**LMNB1, Lamin B1 in Sus scrofa**

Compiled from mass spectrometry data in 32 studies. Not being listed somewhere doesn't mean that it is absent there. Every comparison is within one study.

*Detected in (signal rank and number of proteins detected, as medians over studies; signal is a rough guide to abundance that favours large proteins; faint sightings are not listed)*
peripheral blood mononuclear cells [no. 22 of 2800 (1 study)]
bladder urothelium [no. 19 of 490 (1 study)]
endometrium [no. 65 of 5100 (1 study)]
airway leukocytes [no. 47 of 2400 (1 study)]
granulosa cells [no. 68 of 3700 (2 studies, 24 to 110)]
cecum [no. 93 of 3500 (1 study)]
stomach fundus [no. 84 of 2400 (1 study)]
ileum [no. 100 of 3300 (1 study)]
IPEC-J2 cells (Sus scrofa with Salmonella enterica) [no. 82 of 2100 (1 study)]
lung lower lobe [no. 120 of 3200 (1 study)]
pancreatic ductal organoids [no. 220 of 8300 (1 study)]
duodenum [no. 140 of 3500 (1 study)]
lung upper lobe [no. 130 of 2900 (1 study)]
distal colon [no. 150 of 3200 (1 study)]
lung [no. 180 of 4600 (1 study)]
IPEC-J2 cells [no. 130 of 2000 (1 study)]
jejunum [no. 170 of 3500 (1 study)]
stomach pylorus [no. 180 of 3000 (1 study)]
longissimus dorsi muscle [no. 230 of 5100 (1 study)]
lung [no. 210 of 4200 (2 studies, 57 to 360)]
left atrium [no. 280 of 5200 (1 study)]
right atrium [no. 290 of 5200 (1 study)]
proximal colon [no. 240 of 3500 (1 study)]
right ventricle [no. 300 of 5000 (1 study)]
anterior pituitary cells [no. 340 of 6400 (1 study)]
kidney [no. 260 of 3300 (1 study)]
left ventricle [no. 360 of 5000 (1 study)]
pancreas [no. 420 of 6500 (2 studies, 280 to 550)]
breast [no. 270 of 2200 (1 study)]
glomerulus [no. 250 of 1400 (1 study)]
small intestine submucosa [no. 300 of 1300 (1 study)]
artery [no. 410 of 2100 (1 study)]
liver [no. 580 of 3700 (2 studies, 480 to 670)]
heart left ventricle [no. 580 of 2400 (2 studies, 470 to 680)]
fermented sausage (Sus scrofa with Lactococcus lactis) [no. 610 of 1900 (1 study)]
vocal fold [no. 600 of 1600 (1 study)]
skeletal muscle [no. 1000 of 3000 (1 study)]
jejunum (Sus scrofa domesticus with Porcine epidemic diarrhea virus) [no. 780 of 1300 (1 study)]
heart [no. 820 of 1400 (1 study)]
caudate nucleus [no. 1600 of 5100 (1 study)]
jejunum [no. 840 of 1300 (1 study)]
heart [no. 1600 of 2400 (1 study)]
cerebral cortex [no. 2200 of 4600 (1 study)]
pituitary gland [no. 4400 of 6400 (1 study)]

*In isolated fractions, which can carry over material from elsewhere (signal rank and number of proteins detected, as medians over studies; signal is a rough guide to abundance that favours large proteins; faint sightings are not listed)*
artery, decellularized extracellular matrix [no. 270 of 2400 (1 study)]
breast, decellularized extracellular matrix [no. 360 of 1300 (1 study)]

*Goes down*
6 months vs 0 months old, large-body Lijiang pigs [longissimus dorsi muscle of large-body Lijiang pigs]: 4.5-fold (n=3)
6 months vs 0 months old, small-body Lijiang pigs [longissimus dorsi muscle of small-body Lijiang pigs]: 3.2-fold (n=3)